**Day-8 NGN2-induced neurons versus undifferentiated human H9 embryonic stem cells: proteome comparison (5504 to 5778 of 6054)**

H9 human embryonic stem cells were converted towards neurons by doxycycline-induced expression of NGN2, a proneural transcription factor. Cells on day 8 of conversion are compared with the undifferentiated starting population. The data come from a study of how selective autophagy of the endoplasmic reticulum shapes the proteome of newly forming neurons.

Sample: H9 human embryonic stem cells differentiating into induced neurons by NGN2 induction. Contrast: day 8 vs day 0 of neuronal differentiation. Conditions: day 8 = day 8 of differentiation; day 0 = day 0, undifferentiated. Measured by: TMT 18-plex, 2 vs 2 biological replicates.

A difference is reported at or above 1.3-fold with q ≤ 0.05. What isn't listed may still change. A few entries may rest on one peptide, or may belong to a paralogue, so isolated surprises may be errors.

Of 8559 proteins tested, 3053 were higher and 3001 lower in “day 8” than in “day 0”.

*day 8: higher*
gene	protein_id	protein_name	fold_change
SRPRB	Q9Y5M8	Signal recognition particle receptor subunit beta	1.4×
GNAQ	P50148	Guanine nucleotide-binding protein G(q) subunit alpha	1.4×
RWDD2A	Q9UIY3	RWD domain-containing protein 2A	1.4×
DXO	O77932	Decapping and exoribonuclease protein	1.4×
STOML1	Q9UBI4	Stomatin-like protein 1	1.4×
SYNGAP1	Q96PV0	Ras/Rap GTPase-activating protein SynGAP	1.4×
MARK1	Q9P0L2	Serine/threonine-protein kinase MARK1	1.4×
GCAT	O75600	2-amino-3-ketobutyrate coenzyme A ligase, mitochondrial	1.4×
SLC30A9	Q6PML9	Proton-coupled zinc antiporter SLC30A9, mitochondrial	1.4×
DYNLT1	P63172	Dynein light chain Tctex-type 1	1.4×
HPCAL1	P37235	Hippocalcin-like protein 1	1.4×
MZT2B	Q6NZ67	Mitotic-spindle organizing protein 2B	1.4×
IMMT	Q16891	MICOS complex subunit MIC60	1.4×
HIVEP1	P15822	Zinc finger protein 40	1.4×
PSME2	Q9UL46	Proteasome activator complex subunit 2	1.4×
NELFE	P18615	Negative elongation factor E	1.4×
FNTA	P49354	Protein farnesyltransferase/geranylgeranyltransferase type-1 subunit alpha	1.4×
MOCS3	O95396	Adenylyltransferase and sulfurtransferase MOCS3	1.4×
GZF1	Q9H116	GDNF-inducible zinc finger protein 1	1.4×
ERGIC2	Q96RQ1	Endoplasmic reticulum-Golgi intermediate compartment protein 2	1.4×
TATDN2	Q93075	3'-5' RNA nuclease TATDN2	1.4×
BLTP3A	Q6BDS2	Bridge-like lipid transfer protein family member 3A	1.4×
ATE1	O95260	Arginyl-tRNA--protein transferase 1	1.4×
EPS15	P42566	Epidermal growth factor receptor substrate 15	1.4×
CLSTN3	Q9BQT9	Calsyntenin-3	1.4×
TADA2A	O75478	Transcriptional adapter 2-alpha	1.4×
IGF2BP2	Q9Y6M1	Insulin-like growth factor 2 mRNA-binding protein 2	1.4×
EIF3J	O75822	Eukaryotic translation initiation factor 3 subunit J	1.4×
RAP2B	P61225	Ras-related protein Rap-2b	1.4×
SHTN1	A0MZ66	Shootin-1	1.4×
TBK1	Q9UHD2	Serine/threonine-protein kinase TBK1	1.4×
TTC39A	Q5SRH9	Tetratricopeptide repeat protein 39A	1.4×
SCOC	Q9UIL1	Short coiled-coil protein	1.4×
KIF3A	Q9Y496	Kinesin-like protein KIF3A	1.4×
PLEKHA8	Q96JA3	Pleckstrin homology domain-containing family A member 8	1.4×
OGDH	Q02218	2-oxoglutarate dehydrogenase complex component E1	1.4×
SAP130	Q9H0E3	Histone deacetylase complex subunit SAP130	1.4×
PPP2R5D	Q14738	Serine/threonine-protein phosphatase 2A 56 kDa regulatory subunit delta isoform	1.4×
NAV2	Q8IVL1	Neuron navigator 2	1.4×
DDAH1	O94760	N(G),N(G)-dimethylarginine dimethylaminohydrolase 1	1.4×
PHKB	Q93100	Phosphorylase b kinase regulatory subunit beta	1.4×
RGP1	Q92546	RAB6A-GEF complex partner protein 2	1.4×
ERAP1	Q9NZ08	Endoplasmic reticulum aminopeptidase 1	1.4×
NDUFA13	Q9P0J0	NADH dehydrogenase [ubiquinone] 1 alpha subcomplex subunit 13	1.4×
POFUT1	Q9H488	GDP-fucose protein O-fucosyltransferase 1	1.4×
RNASET2	O00584	Ribonuclease T2	1.4×
XRN1	Q8IZH2	5'-3' exoribonuclease 1	1.4×
PLXND1	Q9Y4D7	Plexin-D1	1.4×
HAUS7	Q99871	HAUS augmin-like complex subunit 7	1.4×
MACF1	Q9UPN3	Microtubule-actin cross-linking factor 1, isoforms 1/2/3/4/5	1.4×
PTPRF	P10586	Receptor-type tyrosine-protein phosphatase F	1.4×
SAR1B	Q9Y6B6	Small COPII coat GTPase SAR1B	1.4×
LMNB2	Q03252	Lamin-B2	1.4×
ME2	P23368	NAD-dependent malic enzyme, mitochondrial	1.4×
CIC	Q96RK0	Protein capicua homolog	1.4×
BLTP1	Q2LD37	Bridge-like lipid transfer protein family member 1	1.4×
PPM1A	P35813	Protein phosphatase 1A	1.4×
SORBS1	Q9BX66	Sorbin and SH3 domain-containing protein 1	1.4×
MTHFR	P42898	Methylenetetrahydrofolate reductase (NADPH)	1.4×
DYNLRB1	Q9NP97	Dynein light chain roadblock-type 1	1.4×
SLC33A1	O00400	Acetyl-coenzyme A transporter 1	1.4×
PDXK	O00764	Pyridoxal kinase	1.4×
RAD54L2	Q9Y4B4	Helicase ARIP4	1.4×
WDR19	Q8NEZ3	WD repeat-containing protein 19	1.4×
PGBD5	Q8N414	PiggyBac transposable element-derived protein 5	1.4×
COPRS	Q9NQ92	Coordinator of PRMT5 and differentiation stimulator	1.4×
SPATA33	Q96N06	Spermatogenesis-associated protein 33	1.4×
BROX	Q5VW32	BRO1 domain-containing protein BROX	1.4×
BUD31	P41223	Protein BUD31 homolog	1.4×
METAP1D	Q6UB28	Methionine aminopeptidase 1D, mitochondrial	1.4×
SLC25A22	Q9H936	Mitochondrial glutamate carrier 1	1.4×
ZDHHC3	Q9NYG2	Palmitoyltransferase ZDHHC3	1.4×
PLEKHM1	Q9Y4G2	Pleckstrin homology domain-containing family M member 1	1.4×
PDE12	Q6L8Q7	2',5'-phosphodiesterase 12	1.4×
NCOA7	Q8NI08	Nuclear receptor coactivator 7	1.4×
ABHD16A	O95870	Phosphatidylserine lipase ABHD16A	1.4×
PDK1	Q15118	[Pyruvate dehydrogenase (acetyl-transferring)] kinase isozyme 1, mitochondrial	1.4×
BLOC1S6	Q9UL45	Biogenesis of lysosome-related organelles complex 1 subunit 6	1.4×
DYM	Q7RTS9	Dymeclin	1.4×
LIN37	Q96GY3	Protein lin-37 homolog	1.4×
NDUFB4	O95168	NADH dehydrogenase [ubiquinone] 1 beta subcomplex subunit 4	1.4×
ANP32E	Q9BTT0	Acidic leucine-rich nuclear phosphoprotein 32 family member E	1.4×
BANP	Q8N9N5	Protein BANP	1.4×
COG1	Q8WTW3	Conserved oligomeric Golgi complex subunit 1	1.4×
PYGO2	Q9BRQ0	Pygopus homolog 2	1.4×
TRIM26	Q12899	Tripartite motif-containing protein 26	1.4×
ACOT2	P49753	Acyl-coenzyme A thioesterase 2, mitochondrial	1.4×
ZDBF2	Q9HCK1	DBF4-type zinc finger-containing protein 2	1.4×
DNAJC24	Q6P3W2	DnaJ homolog subfamily C member 24	1.4×
DCLK1	O15075	Serine/threonine-protein kinase DCLK1	1.4×
MIS12	Q9H081	Protein MIS12 homolog	1.4×
MAN1A2	O60476	Mannosyl-oligosaccharide 1,2-alpha-mannosidase IB	1.4×
PIGN	O95427	GPI ethanolamine phosphate transferase 1	1.4×
AMZ2	Q86W34	Archaemetzincin-2	1.4×
DPY19L1	Q2PZI1	Protein C-mannosyl-transferase DPY19L1	1.4×
G6PD	P11413	Glucose-6-phosphate 1-dehydrogenase	1.4×
RALGAPB	Q86X10	Ral GTPase-activating protein subunit beta	1.4×
TMEM94	Q12767	Transmembrane protein 94	1.4×
RCBTB1	Q8NDN9	RCC1 and BTB domain-containing protein 1	1.4×
ATP5F1C	P36542	ATP synthase F(1) complex subunit gamma, mitochondrial	1.4×
ARHGAP5	Q13017	Rho GTPase-activating protein 5	1.4×
SEC31A	O94979	Protein transport protein Sec31A	1.4×
SEC61A2	Q9H9S3	Protein transport protein Sec61 subunit alpha isoform 2	1.4×
CEP170P1	Q96L14	Cep170-like protein	1.4×
PAK2	Q13177	Serine/threonine-protein kinase PAK 2	1.4×
JAK2	O60674	Tyrosine-protein kinase JAK2	1.4×
SEPTIN4	O43236	Septin-4	1.4×
NEMP2	A6NFY4	Nuclear envelope integral membrane protein 2	1.4×
SMPDL3A	Q92484	Cyclic GMP-AMP phosphodiesterase SMPDL3A	1.4×
STK11IP	Q8N1F8	Serine/threonine-protein kinase 11-interacting protein	1.4×
AGO1	Q9UL18	Protein argonaute-1	1.4×
BAP1	Q92560	Ubiquitin carboxyl-terminal hydrolase BAP1	1.4×
SEPTIN2	Q15019	Septin-2	1.4×
NDUFB10	O96000	NADH dehydrogenase [ubiquinone] 1 beta subcomplex subunit 10	1.4×
PRX	Q9BXM0	Periaxin	1.4×
HMGN4	O00479	High mobility group nucleosome-binding domain-containing protein 4	1.4×
MRPS5	P82675	Small ribosomal subunit protein uS5m	1.4×
C3orf38	Q5JPI3	Uncharacterized protein C3orf38	1.4×
MGRN1	O60291	E3 ubiquitin-protein ligase MGRN1	1.4×
FBN2	P35556	Fibrillin-2	1.4×
UBFD1	O14562	Ubiquitin domain-containing protein UBFD1	1.4×
GNA13	Q14344	Guanine nucleotide-binding protein subunit alpha-13	1.4×
FKBPL	Q9UIM3	FK506-binding protein-like	1.4×
WIPF2	Q8TF74	WAS/WASL-interacting protein family member 2	1.4×
PRCP	P42785	Lysosomal Pro-X carboxypeptidase	1.4×
RCBTB2	O95199	RCC1 and BTB domain-containing protein 2	1.4×
EXOC4	Q96A65	Exocyst complex component 4	1.4×
SNTA1	Q13424	Alpha-1-syntrophin	1.4×
MYL6B	P14649	Myosin light chain 6B	1.4×
KCTD5	Q9NXV2	BTB/POZ domain-containing protein KCTD5	1.4×
SKIC8	Q9GZS3	Superkiller complex protein 8	1.4×
LAMTOR1	Q6IAA8	Ragulator complex protein LAMTOR1	1.4×
DECR2	Q9NUI1	Peroxisomal 2,4-dienoyl-CoA reductase [(3E)-enoyl-CoA-producing]	1.4×
PRKAR2B	P31323	cAMP-dependent protein kinase type II-beta regulatory subunit	1.4×
NAA38	Q9BRA0	N-alpha-acetyltransferase 38, NatC auxiliary subunit	1.4×
CASC3	O15234	Protein CASC3	1.4×
FYCO1	Q9BQS8	FYVE and coiled-coil domain-containing protein 1	1.4×
GBA2	Q9HCG7	Non-lysosomal glucosylceramidase	1.4×

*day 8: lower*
gene	accession	name	fold_change
RPS6KA6	Q9UK32	Ribosomal protein S6 kinase alpha-6	1.4×
WDR18	Q9BV38	WD repeat-containing protein 18	1.4×
FAM234A	Q9H0X4	Protein FAM234A	1.4×
POLR3D	P05423	DNA-directed RNA polymerase III subunit RPC4	1.4×
UBE2T	Q9NPD8	Ubiquitin-conjugating enzyme E2 T	1.4×
NSUN6	Q8TEA1	tRNA (cytosine(72)-C(5))-methyltransferase NSUN6	1.4×
PTGES3	Q15185	Prostaglandin E synthase 3	1.4×
RDH11	Q8TC12	Retinol dehydrogenase 11	1.4×
TPM3	P06753	Tropomyosin alpha-3 chain	1.4×
ATP6V1C1	P21283	V-type proton ATPase subunit C 1	1.4×
TRIM28	Q13263	Transcription intermediary factor 1-beta	1.4×
PRRC2A	P48634	Protein PRRC2A	1.4×
STAG1	Q8WVM7	Cohesin subunit SA-1	1.4×
FIBP	O43427	Acidic fibroblast growth factor intracellular-binding protein	1.4×
FLNB	O75369	Filamin-B	1.4×
SP1	P08047	Transcription factor Sp1	1.4×
FBXL18	Q96ME1	F-box/LRR-repeat protein 18	1.4×
CCPG1	Q9ULG6	Cell cycle progression protein 1	1.4×
E2F6	O75461	Transcription factor E2F6	1.4×
CNK3/IPCEF1	G9CGD6	CNK3/IPCEF1 fusion protein	1.4×
SLC25A5	P05141	ADP/ATP translocase 2	1.4×
CD63	P08962	CD63 antigen	1.4×
BOLA3	Q53S33	BolA-like protein 3	1.4×
PDLIM5	Q96HC4	PDZ and LIM domain protein 5	1.4×
CPSF3	Q9UKF6	Cleavage and polyadenylation specificity factor subunit 3	1.4×
TAX1BP3	O14907	Tax1-binding protein 3	1.4×
ANKRD39	Q53RE8	Ankyrin repeat domain-containing protein 39	1.4×
PIP5K1A	Q99755	Phosphatidylinositol 4-phosphate 5-kinase type-1 alpha	1.4×
KIF1A	Q12756	Kinesin-like protein KIF1A	1.4×
NME7	Q9Y5B8	Nucleoside diphosphate kinase homolog 7	1.4×
TPD52L1	Q16890	Tumor protein D53	1.4×
WDCP	Q9H6R7	WD repeat and coiled-coil-containing protein	1.4×
HELB	Q8NG08	DNA helicase B	1.4×
WDFY1	Q8IWB7	WD repeat and FYVE domain-containing protein 1	1.4×
GET3	O43681	ATPase GET3	1.4×
GEMIN2	O14893	Gem-associated protein 2	1.4×
CARS1	P49589	Cysteine--tRNA ligase, cytoplasmic	1.4×
MED14	O60244	Mediator of RNA polymerase II transcription subunit 14	1.4×
VPS72	Q15906	Vacuolar protein sorting-associated protein 72 homolog	1.4×
DNAAF10	Q96MX6	Dynein axonemal assembly factor 10	1.4×
THOC3	Q96J01	THO complex subunit 3	1.4×
CBL	P22681	E3 ubiquitin-protein ligase CBL	1.4×
STK17B	O94768	Serine/threonine-protein kinase 17B	1.4×
MIIP	Q5JXC2	Migration and invasion-inhibitory protein	1.4×
GALNT10	Q86SR1	Polypeptide N-acetylgalactosaminyltransferase 10	1.4×
FCHO2	Q0JRZ9	F-BAR domain only protein 2	1.4×
ZNF131	P52739	Zinc finger protein 131	1.4×
ARSK	Q6UWY0	Arylsulfatase K	1.4×
GTPBP1	O00178	GTP-binding protein 1	1.4×
PDHX	O00330	Pyruvate dehydrogenase protein X component, mitochondrial	1.4×
KPNA6	O60684	Importin subunit alpha-7	1.4×
NUP88	Q99567	Nuclear pore complex protein Nup88	1.4×
MMADHC	Q9H3L0	Cobalamin trafficking protein CblD	1.4×
LMTK2	Q8IWU2	Serine/threonine-protein kinase LMTK2	1.4×
SUZ12	Q15022	Polycomb protein SUZ12	1.4×
GPX7	Q96SL4	Glutathione peroxidase 7	1.4×
CMIP	Q8IY22	C-Maf-inducing protein	1.4×
RBM15	Q96T37	RNA-binding protein 15	1.4×
NSRP1	Q9H0G5	Nuclear speckle splicing regulatory protein 1	1.4×
TASOR	Q9UK61	Protein TASOR	1.4×
SUGP1	Q8IWZ8	SURP and G-patch domain-containing protein 1	1.4×
GCLC	P48506	Glutamate--cysteine ligase catalytic subunit	1.4×
MCF2L	O15068	Guanine nucleotide exchange factor DBS	1.4×
MZT2A	Q6P582	Mitotic-spindle organizing protein 2A	1.4×
CDC5L	Q99459	Cell division cycle 5-like protein	1.4×
DGCR6L	Q9BY27	Protein DGCR6L	1.4×
RPL18A	Q02543	Large ribosomal subunit protein eL20	1.4×
NDE1	Q9NXR1	Nuclear distribution protein nudE homolog 1	1.4×
MPP1	Q00013	55 kDa erythrocyte membrane protein	1.4×
METTL3	Q86U44	N(6)-adenosine-methyltransferase catalytic subunit METTL3	1.4×
TBC1D17	Q9HA65	TBC1 domain family member 17	1.4×
UQCRQ	O14949	Cytochrome b-c1 complex subunit 8	1.4×
ULK4	Q96C45	Serine/threonine-protein kinase ULK4	1.3×
CRCP	O75575	DNA-directed RNA polymerase III subunit RPC9	1.3×
SELENOT	P62341	Thioredoxin reductase-like selenoprotein T	1.3×
LRRC8A	Q8IWT6	Volume-regulated anion channel subunit LRRC8A	1.3×
GIGYF2	Q6Y7W6	GRB10-interacting GYF protein 2	1.3×
FAM114A1	Q8IWE2	Protein NOXP20	1.3×
TRMT13	Q9NUP7	tRNA:m(4)X modification enzyme TRM13 homolog	1.3×
STAT5B	P51692	Signal transducer and activator of transcription 5B	1.3×
RBM42	Q9BTD8	RNA-binding protein 42	1.3×
CLINT1	Q14677	Clathrin interactor 1	1.3×
SMPD2	O60906	Sphingomyelin phosphodiesterase 2	1.3×
TRMT6	Q9UJA5	tRNA (adenine(58)-N(1))-methyltransferase non-catalytic subunit TRM6	1.3×
MXRA8	Q9BRK3	Matrix remodeling-associated protein 8	1.3×
KIFBP	Q96EK5	KIF-binding protein	1.3×
XRCC4	Q13426	DNA repair protein XRCC4	1.3×
ZNF430	Q9H8G1	Zinc finger protein 430	1.3×
KMT2A	Q03164	Histone-lysine N-methyltransferase 2A	1.3×
TOPBP1	Q92547	DNA topoisomerase 2-binding protein 1	1.3×
CWC27	Q6UX04	Spliceosome-associated protein CWC27 homolog	1.3×
YTHDF3	Q7Z739	YTH domain-containing family protein 3	1.3×
PGD	P52209	6-phosphogluconate dehydrogenase, decarboxylating	1.3×
CTNNB1	P35222	Catenin beta-1	1.3×
PIK3CB	P42338	Phosphatidylinositol 4,5-bisphosphate 3-kinase catalytic subunit beta isoform	1.3×
TMTC3	Q6ZXV5	Protein O-mannosyl-transferase TMTC3	1.3×
HEPH	Q9BQS7	Hephaestin	1.3×
TIMELESS	Q9UNS1	Protein timeless homolog	1.3×
MKNK1	Q9BUB5	MAP kinase-interacting serine/threonine-protein kinase 1	1.3×
NOMO2	Q5JPE7	BOS complex subunit NOMO2	1.3×
RNMT	O43148	mRNA cap guanine-N(7) methyltransferase	1.3×
MRPL16	Q9NX20	Large ribosomal subunit protein uL16m	1.3×
ARIH2	O95376	E3 ubiquitin-protein ligase ARIH2	1.3×
YARS1	P54577	Tyrosine--tRNA ligase, cytoplasmic	1.3×
CDK9	P50750	Cyclin-dependent kinase 9	1.3×
TONSL	Q96HA7	Tonsoku-like protein	1.3×
CCDC12	Q8WUD4	Coiled-coil domain-containing protein 12	1.3×
SLX4	Q8IY92	Structure-specific endonuclease subunit SLX4	1.3×
USP34	Q70CQ2	Ubiquitin carboxyl-terminal hydrolase 34	1.3×
SYNJ2BP-COX16	A0A087WYV9	SYNJ2BP-COX16 readthrough, Cytochrome c oxidase assembly protein COX16 homolog, mitochondrial	1.3×
EMC10	Q5UCC4	ER membrane protein complex subunit 10	1.3×
DNAJC1	Q96KC8	DnaJ homolog subfamily C member 1	1.3×
PUM1	Q14671	Pumilio homolog 1	1.3×
SLC25A19	Q9HC21	Mitochondrial thiamine pyrophosphate carrier	1.3×
ARFRP1	Q13795	ADP-ribosylation factor-related protein 1	1.3×
STX10	O60499	Syntaxin-10	1.3×
MRPL19	P49406	Large ribosomal subunit protein bL19m	1.3×
COQ8B	Q96D53	Atypical kinase COQ8B, mitochondrial	1.3×
CNOT2	Q9NZN8	CCR4-NOT transcription complex subunit 2	1.3×
NDNF	Q8TB73	Protein NDNF	1.3×
PGPEP1	Q9NXJ5	Pyroglutamyl-peptidase 1	1.3×
ENAH	Q8N8S7	Protein enabled homolog	1.3×
CCT4	P50991	T-complex protein 1 subunit delta	1.3×
PPP1R10	Q96QC0	Serine/threonine-protein phosphatase 1 regulatory subunit 10	1.3×
DIRAS1	O95057	GTP-binding protein Di-Ras1	1.3×
MRPL43	Q8N983	Large ribosomal subunit protein mL43	1.3×
YTHDF1	Q9BYJ9	YTH domain-containing family protein 1	1.3×
MTFMT	Q96DP5	Methionyl-tRNA formyltransferase, mitochondrial	1.3×
DERPC	P0CG12	Decreased expression in renal and prostate cancer protein	1.3×
PHB1	P35232	Prohibitin 1	1.3×
METTL16	Q86W50	RNA N(6)-adenosine-methyltransferase METTL16	1.3×
RGPD3	A6NKT7	RanBP2-like and GRIP domain-containing protein 3	1.3×
RNF141	Q8WVD5	RING finger protein 141	1.3×
CHAC2	Q8WUX2	Glutathione-specific gamma-glutamylcyclotransferase 2	1.3×
KYAT1	Q16773	Kynurenine--oxoglutarate transaminase 1	1.3×
GADD45GIP1	Q8TAE8	Large ribosomal subunit protein mL64	1.3×
RFT1	Q96AA3	Man(5)GlcNAc(2)-PP-dolichol translocation protein RFT1	1.3×